## Cation-dependent mannose-6-phosphate receptor (M6pr), Rattus norvegicus

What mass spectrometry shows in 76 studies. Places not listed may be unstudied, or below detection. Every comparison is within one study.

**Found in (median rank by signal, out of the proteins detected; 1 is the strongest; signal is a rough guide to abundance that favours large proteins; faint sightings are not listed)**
  NR8383 cells — no. 410 of 3700 (2 studies, 330 to 500)
  R28 cells — no. 490 of 4200 (1 study)
  spleen — no. 390 of 2600 (1 study)
  NR8383 macrophages — no. 330 of 1300 (1 study)
  glomerulus — no. 760 of 6200 (1 study)
  kidney tubules — no. 910 of 5900 (1 study)
  RCS cells — no. 730 of 3400 (1 study)
  lung — no. 950 of 5100 (3 studies, 520 to 1100)
  kidney — no. 1100 of 5100 (5 studies, 1000 to 1700)
  C6 cells — no. 570 of 1300 (1 study)
  oligodendrocyte precursor cells — no. 960 of 3400 (1 study)
  astrocytes — no. 1100 of 3700 (1 study)
  submandibular gland — no. 1200 of 4700 (1 study)
  cultured neuronal cells — no. 1400 of 6300 (1 study)
  atrial cardiomyocytes — no. 1200 of 4400 (1 study)
  INS-1E cells — no. 1500 of 6300 (2 studies, 1300 to 1700)
  bone marrow mesenchymal stromal cells — no. 1600 of 7300 (1 study)
  blood — no. 740 of 1400 (1 study)
  liver — no. 1200 of 3200 (10 studies, middle half 930 to 1600)
  PC12 cells — no. 1300 of 3600 (1 study)
  heart primordium — no. 1900 of 7200 (1 study)
  cardiomyocytes — no. 1400 of 3500 (4 studies, 780 to 2100)
  cardiac fibroblasts — no. 1200 of 2800 (1 study)
  cochlea — no. 1100 of 2000 (1 study)
  INS-1 cells — no. 1800 of 5000 (1 study)
  primitive heart tube — no. 2200 of 7100 (1 study)
  heart — no. 1700 of 4300 (8 studies, middle half 1500 to 2300)
  thymus — no. 1700 of 3800 (1 study)
  brain — no. 1600 of 3400 (4 studies, 1200 to 2200)
  heart left ventricle — no. 1600 of 3300 (1 study)
  spinal cord — no. 2100 of 5500 (4 studies, 1100 to 3800)
  hippocampus — no. 2000 of 4800 (7 studies, 1300 to 2400)
  medial amygdala — no. 2000 of 4500 (1 study)
  cardiomyocyte-neuron co-culture — no. 1500 of 2500 (1 study)
  medial prefrontal cortex — no. 2000 of 4500 (1 study)
  INS-1 832/13 cells — no. 1700 of 3200 (1 study)
  heart ventricle — no. 1400 of 2100 (1 study)
  primary hepatocytes — no. 1400 of 2200 (1 study)
  testis — no. 1700 of 2900 (3 studies, 1300 to 2300)
  cortical neurons — no. 2200 of 4700 (1 study)
  neocortex — no. 1900 of 3300 (1 study)
  trigeminal ganglion — no. 2500 of 4800 (1 study)
  lateral septum — no. 2200 of 3800 (1 study)
  Sertoli cells — no. 2400 of 4400 (1 study)
  neurointermediate lobe of pituitary — no. 3500 of 7400 (2 studies, 3300 to 3700)
  frontal cortex — no. 3500 of 5800 (2 studies, 3200 to 3800)

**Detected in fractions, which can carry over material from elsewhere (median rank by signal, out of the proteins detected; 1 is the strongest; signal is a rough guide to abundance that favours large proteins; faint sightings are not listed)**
  liver, microsomes — no. 310 of 5400 (1 study)
  L6 myoblasts, membranes — no. 370 of 6200 (1 study)
  cortical neurons, cell surface — no. 160 of 830 (1 study)
  INS-1E cells, membranes — no. 980 of 9300 (1 study)
  brain, synaptic vesicles — no. 510 of 2300 (2 studies, 370 to 650)
  INS-1E cells, nucleus — no. 1900 of 9300 (1 study)

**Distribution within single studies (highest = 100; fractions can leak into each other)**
  spleen 100, lung 76, liver 62, kidney 33, down to testis 18
  lung 100, kidney 62, testis 31
  microvascular fragment spheroids 100, angiotumoroids 55, tumor cell spheroids 32
  fractions of INS-1E cells: membranes 100, whole 83, nucleus 56, cytoplasm 26

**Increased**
  angiotumoroid (tumor cells plus microvascular fragments) vs tumor cell spheroid — angiotumoroids of primary rat breast tumor cells co-cultured with adipose-derived microvascular fragments in low-attachment culture vs spheroids of primary rat breast tumor cells grown in low-attachment culture — 1.7-fold (n=4)

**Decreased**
  angiotumoroid (tumor cells plus microvascular fragments) vs microvascular fragment spheroid — angiotumoroids of primary rat breast tumor cells co-cultured with adipose-derived microvascular fragments in low-attachment culture vs spheroids of rat adipose-derived microvascular fragments grown in low-attachment culture — 1.7-fold (n=4)
  7-day myotubes vs undifferentiated myoblasts — membrane-enriched fraction of rat L6 myoblast cell line differentiated into myotubes — 1.8-fold (n=3)
  ATG5 knockout vs wild type — rat PC12 cells (total cell lysate) — 2-fold (n=3)

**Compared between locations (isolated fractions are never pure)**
  synaptic vesicle fraction vs synaptosome fraction — Rattus norvegicus brain — 11-fold higher (n=3)
  cardiac fibroblasts vs cardiomyocytes — Rattus norvegicus — 1.9-fold higher (n=3)
  cytoplasm vs total lysate — Rattus norvegicus INS-1E cells — 4.2-fold lower (n=3)
  kidney vs lung — Rattus norvegicus — 2.1-fold lower (n=8, technical repeats)
  testis vs liver, both fresh frozen — Rattus norvegicus — 3.2-fold lower (n=4)
  testis vs kidney — Rattus norvegicus — 1.9-fold lower (n=4)